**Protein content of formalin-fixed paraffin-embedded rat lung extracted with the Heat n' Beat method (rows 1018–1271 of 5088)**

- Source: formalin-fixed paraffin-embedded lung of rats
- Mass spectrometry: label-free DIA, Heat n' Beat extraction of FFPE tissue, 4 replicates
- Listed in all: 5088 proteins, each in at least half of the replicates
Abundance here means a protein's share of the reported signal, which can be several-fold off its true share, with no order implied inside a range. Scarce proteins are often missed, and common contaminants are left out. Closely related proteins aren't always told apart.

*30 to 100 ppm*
- Abracl [A0A8I6G8K6]
- AC139642.2 – Uncharacterized protein [F1M6L8]
- Acaa1a – 3-ketoacyl-CoA thiolase A, peroxisomal [P21775]
- Aco1 – Aconitase 1 [A0A8I5ZLC2]
- Acot2 – Acyl-coenzyme A thioesterase 2, mitochondrial [O55171]
- Acsm3 – Acyl-coenzyme A synthetase ACSM3, mitochondrial [Q6SKG1]
- Acy1a – Aminoacylase-1A [Q6AYS7]
- Afdn – Afadin [A0A8I5ZLU6]
- Ahcyl1 – Adenosylhomocysteinase-like 1 [A0A8L2UQN5]
- Aifm1 – Apoptosis-inducing factor 1, mitochondrial [Q9JM53]
- Aip – AH receptor-interacting protein [Q5FWY5]
- Ak2 – Adenylate kinase 2, mitochondrial [A0A0G2JSG6]
- Akap5 [A0A8I6AK18]
- Alcam – CD166 antigen [A0A8I5ZQS5]
- Aldh7a1 – Alpha-aminoadipic semialdehyde dehydrogenase [Q64057]
- Aldoc – Fructose-bisphosphate aldolase C [P09117]
- Ambp – Protein AMBP [Q64240]
- Ap2a1 – AP-2 complex subunit alpha [D3ZUY8]
- Apeh – Acylamino-acid-releasing enzyme [P13676]
- Apoc2 – Apolipoprotein C-II [G3V8D4]
- Apoh [Q5I0M1]
- Arap1 – Arf-GAP with Rho-GAP domain, ANK repeat and PH domain-containing protein 1 [A0A8I6AQA1]
- Arcn1 – Coatomer subunit delta [Q66H80]
- Arhgef1 – Rho guanine nucleotide exchange factor 1 [A0A0G2JU01]
- Arl8b – ADP-ribosylation factor-like protein 8B [Q66HA6]
- Asph – Aspartate-beta-hydroxylase [A0A0G2K2B5]
- Atp1a2 – Sodium/potassium-transporting ATPase subunit alpha-2 [P06686]
- Atp2a3 – Calcium-transporting ATPase [D3ZHJ6]
- Atp2b1 – Calcium-transporting ATPase [A0A8I6AD42]
- Atp5f1e – ATP synthase F(1) complex subunit epsilon, mitochondrial [P29418]
- Bcap31 – B-cell receptor-associated protein [A0A0G2JXK2]
- Bcat2 – Branched-chain-amino-acid aminotransferase, mitochondrial [O35854]
- Blmh – Bleomycin hydrolase [P70645]
- Ca3 – Carbonic anhydrase 3 [P14141]
- Cadm1 – Cell adhesion molecule 1 [Q6AYP5]
- Camk2g – Calcium/calmodulin-dependent protein kinase type II subunit gamma [P11730]
- Capn1 – Calpain-1 catalytic subunit [P97571]
- Cast – Calpastatin [A0A8I6GK55]
- Cavin3 – Caveolae-associated protein 3 [Q9Z1H9]
- Ccar2 – Cell cycle and apoptosis regulator 2 [F1LM55]
- Cd44 – CD44 antigen [P26051]
- Cdc37 – Hsp90 co-chaperone Cdc37 [Q63692]
- Ceacam1 – Cell adhesion molecule CEACAM1 [P16573]
- Cfh – Complement factor H [G3V9R2]
- Chd4 – Chromodomain-helicase-DNA-binding protein 4 [E9PU01]
- Ckmt1 – Creatine kinase U-type, mitochondrial [P25809]
- Clec2d11 – C-type lectin domain family 2 member D11 [Q0H8B9]
- Cnbp – CCHC-type zinc finger nucleic acid binding protein [P62634]
- Col3a1 – Collagen alpha-1(III) chain [P13941]
- Comt – Catechol O-methyltransferase [P22734]
- Cops3 – COP9 signalosome complex subunit 3 [Q68FW9]
- Cpsf6 – Cleavage and polyadenylation specificity factor subunit 6 [A0A8I6AMJ9]
- Cryl1 – Lambda-crystallin homolog [Q811X6]
- Cst3 – Cystatin-C [P14841]
- Ctsc – Dipeptidyl peptidase 1 [P80067]
- Ctsh – Pro-cathepsin H [P00786]
- Cyc1 – Cytochrome c-1 [D3ZFQ8]
- Dazap1 – DAZ-associated protein 1 [A0A8J8XF56]
- Dbt [A0A8I6A4P4]
- Dhx15 – RNA helicase [D3ZD97]
- Dmtn – Dematin [A0A8I5ZXT2]
- Dnaja2 – DnaJ homolog subfamily A member 2 [Q5M9H7]
- Dpp3 – Dipeptidyl peptidase 3 [O55096]
- Dpysl4 – Dihydropyrimidinase-related protein 4 [Q62951]
- Dynll2 – Dynein light chain 2, cytoplasmic [Q78P75]
- Eea1 – Early endosome antigen 1 [A0A0G2K051]
- Efemp1 – EGF-containing fibulin-like extracellular matrix protein 1 [A0A8I6A1M7]
- Eif3b – Eukaryotic translation initiation factor 3 subunit B [Q4G061]
- Eif3c – Eukaryotic translation initiation factor 3 subunit C [B5DFC8]
- Eif3d – Eukaryotic translation initiation factor 3 subunit D [Q6AYK8]
- Eif3j – Eukaryotic translation initiation factor 3 subunit J [A0JPM9]
- Eif4a2 – Eukaryotic initiation factor 4A-II [Q5RKI1]
- Eif4h – Eukaryotic translation initiation factor 4H [Q5XI72]
- Eml1 – Echinoderm microtubule-associated protein-like 1 [Q4V8C3]
- Eng – Endoglin [A0A8I6GL08]
- Enpep – Aminopeptidase [A0A0G2JTI8]
- ENSRNOG00000066942 [A0A8I6A8X0]
- Epb41 – Protein 4.1 [A0A8I5Y1T6]
- Esam – Endothelial cell-selective adhesion molecule [Q6AYD4]
- Esd – S-formylglutathione hydrolase [B0BNE5]
- Ethe1 [B0BNJ4]
- F9 – Coagulation factor IX [P16296]
- Fabp3 – Fatty acid-binding protein, heart [P07483]
- Fabp4 – Fatty acid-binding protein, adipocyte [P70623]
- Farsb – Phenylalanine--tRNA ligase beta subunit [Q68FT7]
- Fat4 – FAT atypical cadherin 4 [D3ZEH1]
- Fh – Fumarate hydratase, mitochondrial [P14408]
- Flot2 – Flotillin-2 [Q9Z2S9]
- Fmo3 – Flavin-containing monooxygenase 3 [Q9EQ76]
- Fxr1 – RNA-binding protein FXR1 [A0A8I6AM03]
- Gbp7 – Guanylate binding protein 7 [D3ZV82]
- Gimap1 [A0A8I5YC01]
- Glrx3 – Glutaredoxin-3 [Q9JLZ1]
- Gmfb – Glia maturation factor beta [Q63228]
- Gna11 – Guanine nucleotide-binding protein subunit alpha-11 [Q9JID2]
- Gnao1 – Guanine nucleotide-binding protein G(o) subunit alpha [A0A8I5ZT81]
- Gpd2 – Glycerol-3-phosphate dehydrogenase, mitochondrial [P35571]
- Gsr – Glutathione reductase [A0A8I6A0A3]
- Gss – Glutathione synthetase [P46413]
- Gsto1 – Glutathione S-transferase omega-1 [Q9Z339]
- Gucy1a1 – Guanylate cyclase soluble subunit alpha-1 [P19686]
- Hdac1 – Histone deacetylase 1 [Q4QQW4]
- Hibadh – 3-hydroxyisobutyrate dehydrogenase, mitochondrial [P29266]
- Hnrnpul1 – Heterogeneous nuclear ribonucleoprotein U-like 1 [D4A962]
- Hpcal1 – Hippocalcin-like protein 1 [P62749]
- Iah1 – Isoamyl acetate-hydrolyzing esterase 1 homolog [Q711G3]
- Iars1 – Isoleucine--tRNA ligase, cytoplasmic [F1LS86]
- ifitm3 – Interferon-induced transmembrane protein 3 [P26376]
- Ighm – Immunoglobulin heavy constant epsilon [A0A8I6APC0]
- Inhca – Inhibitor of carbonic anhydrase [A0A0G2K896]
- Isyna1 – Inositol-3-phosphate synthase 1 [Q6AYK3]
- Itga2b – Integrin alpha-IIb [A0A8I6GGN2]
- Itih1 – Inter-alpha-trypsin inhibitor heavy chain H1 [F7EYX4]
- Itih2 – Inter-alpha-trypsin inhibitor heavy chain 2 [A0A8I5ZVC4]
- Itpa – Inosine triphosphate pyrophosphatase [D3ZW55]
- Kank2 – KN motif and ankyrin repeat domain-containing protein 2 [D3ZD05]
- Ktn1 – Kinectin 1 [A0A8I6A4W2]
- Kxd1 – KxDL motif-containing protein 1 [A0A8I6G5G7]
- Lamp2 – Lysosome-associated membrane glycoprotein 2 [P17046]
- Lgals3 – Galectin-3 [P08699]
- Lrrc59 – Leucine-rich repeat-containing protein 59 [Q5RJR8]
- Ly6c [A0A8I6ASR0]
- Lypla1 – Acyl-protein thioesterase 1 [P70470]
- Lypla2 – Acyl-protein thioesterase 2 [Q9QYL8]
- Maob – Amine oxidase [flavin-containing] B [P19643]
- Matr3 – Matrin-3 [A0A0G2JSR7]
- Mbnl2 – Muscleblind-like protein 2 [F2Z3T4]
- Mfge8 – Lactadherin [P70490]
- Mlec – Malectin [Q5FVQ4]
- Mpo – Myeloperoxidase [A0A0G2K1A2]
- Mrps33 – Small ribosomal subunit protein mS33 [Q0ZFS4]
- Mthfd1 – C-1-tetrahydrofolate synthase, cytoplasmic [P27653]
- Mtrex [A0A8I5ZN47]
- Nans – N-acetylneuraminate-9-phosphate synthase [A0A8I6GKW3]
- Nap1l4 – Nucleosome assembly protein 1-like 4 [Q5U2Z3]
- Nedd4 – E3 ubiquitin-protein ligase [A0A0G2K8P3]
- Niban1 – Protein Niban 1 [Q9ESN0]
- Nsfl1c – NSFL1 cofactor p47 [O35987]
- Nucb1 – Nucleobindin-1 [Q63083]
- Nucb2 – Nucleobindin-2 [Q9JI85]
- Nudt5 – ADP-sugar pyrophosphatase [Q6AY63]
- Numa1 – Nuclear mitotic apparatus protein 1 [A0A8I6AMK5]
- Ola1 – Obg-like ATPase 1 [A0JPJ7]
- P20762 – Ig gamma-2C chain C region
- Pabpc4 – Polyadenylate-binding protein [G3V9N0]
- Pabpn1 – Polyadenylate-binding protein 2 [A0A8I6A5F1]
- Pafah1b2 – Platelet-activating factor acetylhydrolase IB subunit alpha2 [O35264]
- Paics – Bifunctional phosphoribosylaminoimidazole carboxylase/phosphoribosylaminoimidazole succinocarboxamide synthetase [P51583]
- Pcyox1 – Prenylcysteine oxidase 1 [Q99ML5]
- Pdap1 – 28 kDa heat- and acid-stable phosphoprotein [Q62785]
- Pdxk – Pyridoxal kinase [G3V647]
- Pecam1 – Platelet endothelial cell adhesion molecule [A0A8I6GHL3]
- Pfas – Phosphoribosylformylglycinamidine synthase [D4AB17]
- Pfdn1 [A0A8I6A6J4]
- Pfdn2 – Prefoldin subunit 2 [B0BN18]
- Pfkl – ATP-dependent 6-phosphofructokinase, liver type [P30835]
- Picalm – Phosphatidylinositol binding clathrin assembly protein [A0A0G2JTT2]
- Pon1 – Serum paraoxonase/arylesterase 1 [P55159]
- Pon2 – Serum paraoxonase/arylesterase 2 [Q6AXM8]
- Ppm1f – Protein phosphatase 1F [Q9WVR7]
- Prkar2b – cAMP-dependent protein kinase type II-beta regulatory subunit [P12369]
- Prmt1 – Protein arginine N-methyltransferase 1 [Q63009]
- Prpf19 – Pre-mRNA-processing factor 19 [Q9JMJ4]
- Psma8 – Proteasome subunit alpha type [F1M6I7]
- Psmb3 – Proteasome subunit beta type-3 [P40112]
- Psmb7 – Proteasome subunit beta type-7 [Q9JHW0]
- Psmc4 – 26S proteasome regulatory subunit 6B [Q63570]
- Psmd1 – 26S proteasome non-ATPase regulatory subunit 1 [G3V8B6]
- Psmd12 – 26S proteasome non-ATPase regulatory subunit 12 [Q5XIC6]
- Psmd14 – Proteasome (Prosome, macropain) 26S subunit, non-ATPase, 14 [A0A0G2JZJ1]
- Psmd2 – 26S proteasome non-ATPase regulatory subunit 2 [Q4FZT9]
- Ptgr2 – Prostaglandin reductase 2 [Q5BK81]
- Pxn – Paxillin [A0A8I6AAE7]
- Q5U2Q3 – Ester hydrolase C11orf54 homolog
- Qdpr – Dihydropteridine reductase [P11348]
- Rab18 – Ras-related protein Rab-18 [Q5EB77]
- Rab6a [A0A8I5ZJD7]
- Rab8b – Ras-related protein Rab-8B [P70550]
- Rac2 – small monomeric GTPase [A0A8I6A1P8]
- Raly – RALY heterogeneous nuclear ribonucleoprotein [A0A0G2K974]
- Rars1 – Arginine--tRNA ligase, cytoplasmic [P40329]
- Rbbp4 [A0A8I6AQI0]
- Rbm14 – RNA-binding protein 14 [M0R9Q1]
- Rbm39 – RNA binding motif protein 39 [A0A8J8XIU8]
- Rbmxl2 [A0A8I6A7X4]
- Rbp4 – Retinol-binding protein 4 [P04916]
- Rcc1 – Regulator of chromosome condensation [A0A8I5ZMN7]
- Rcc2 – Protein RCC2 [F1LVV4]
- Reep5 – Receptor expression-enhancing protein 5 [B2RZ37]
- Rhog – Rho-related GTP-binding protein RhoG [Q32PX6]
- Rps27 – Small ribosomal subunit protein eS27 [Q71TY3]
- Rps29 – Small ribosomal subunit protein uS14 [P62275]
- Rras2 – RAS related 2 [Q5BJU0]
- RT1-CE5 [A0A8J8YPS9]
- RT1-Db1 – Rano class II histocompatibility antigen, D-1 beta chain [P18211]
- Rtcb – RNA-splicing ligase RtcB homolog [Q6AYT3]
- S100a8 – Protein S100-A8 [P50115]
- S100a9 – Protein S100-A9 [P50116]
- S100g – Protein S100-G [P02634]
- Sacm1l – Phosphatidylinositol-3-phosphatase SAC1 [Q9ES21]
- Samhd1 – Deoxynucleoside triphosphate triphosphohydrolase SAMHD1 [A0A8I6A3V5]
- Sar1b – Small COPII coat GTPase SAR1B [Q5HZY2]
- Sars1 – Serine--tRNA ligase, cytoplasmic [Q6P799]
- Scarb2 – Lysosome membrane protein 2 [P27615]
- Sdhb – Succinate dehydrogenase [ubiquinone] iron-sulfur subunit, mitochondrial [P21913]
- Sec13 – Protein SEC13 homolog [Q5XFW8]
- Septin9 – Septin-9 [A0A8I6GM30]
- Serpina4 [A0A8I5ZZZ2]
- Serpinb1a – Leukocyte elastase inhibitor A [Q4G075]
- Serpinf2 – Serpin family F member 2 [A0A8I6AQI7]
- Sf3b2 [A0A8I6A8Y6]
- Sf3b3 – Splicing factor 3B subunit 3 [E9PT66]
- Sftpc – Surfactant protein C [P11685]
- Sh3gl1 – Endophilin-A2 [O35964]
- Sh3glb1 – Endophilin-B1 [Q6AYE2]
- Shmt1 – Serine hydroxymethyltransferase [Q6TXG7]
- Shmt2 – Serine hydroxymethyltransferase [Q5U3Z7]
- Skp1 [A0A0G2K4X8]
- Slk – STE20-like serine/threonine-protein kinase [O08815]
- Snap23 – Synaptosomal-associated protein 23 [O70377]
- Snrnp200 – U5 small nuclear ribonucleoprotein 200 kDa helicase [F1LNJ2]
- Snrpd1 [B2RZB7]
- Snrpe – Small nuclear ribonucleoprotein E [D3ZSP1]
- Snrpf – Small nuclear ribonucleoprotein F [D4AAT4]
- Snx2 – Sorting nexin-2 [B2RYP4]
- Snx5 – Sorting nexin-5 [B1H267]
- Srsf10 – Serine and arginine rich splicing factor 10 [A0A8I6A795]
- Stat1 – Signal transducer and activator of transcription [F1M9D6]
- Stx7 – Syntaxin-7 [O70257]
- Sult1a1 – Sulfotransferase 1A1 [P17988]
- Tap2 – Antigen peptide transporter 2 [P36372]
- Tars1 – threonine--tRNA ligase [A0A0G2K9V6]
- Tax1bp3 – Tax1-binding protein 3 [A0A8I6AHG0]
- Tcea1 – Transcription elongation factor A protein 1 [Q4KLL0]
- Tdrd6 – Tudor domain-containing protein 6 [D3ZXQ5]
- Timm50 – Mitochondrial import inner membrane translocase subunit TIM50 [A0A8I6ACU9]
- Tns3 – Tensin 3 [A0A8I5ZST1]
- Tpp2 [A0A8L2R9L9]
- Tppp – Tubulin polymerization-promoting protein [D3ZQL7]
- Tpt1 – Translationally-controlled tumor protein [P63029]
- Tra2b – Transformer-2 protein homolog beta [P62997]
- Trappc3 – Trafficking protein particle complex subunit 3 [Q5U1Z2]
- Tubb1 – Tubulin beta chain [M0R8B6]
- Twf1 – Twinfilin-1 [Q5RJR2]
- Txnl1 – Thioredoxin-like protein 1 [Q920J4]
- Txnrd1 – Thioredoxin reductase 1, cytoplasmic [O89049]
- Ube2l3 – E2 ubiquitin-conjugating enzyme [D3Z8W5]
- Ube2m – Charged multivesicular body protein 2A [A0A8I5ZYZ8]
- Uggt1 – UDP-glucose:glycoprotein glucosyltransferase 1 [Q9JLA3]
- Upf1 – Regulator of nonsense transcripts 1 [A0A0U1RS25]
- Vamp3 – Vesicle-associated membrane protein 3 [P63025]
- Vapb – Vesicle-associated membrane protein-associated protein B [Q9Z269]
- Vars1 – Valine--tRNA ligase [Q04462]
- Vps29 – Vacuolar protein sorting-associated protein 29 [B2RZ78]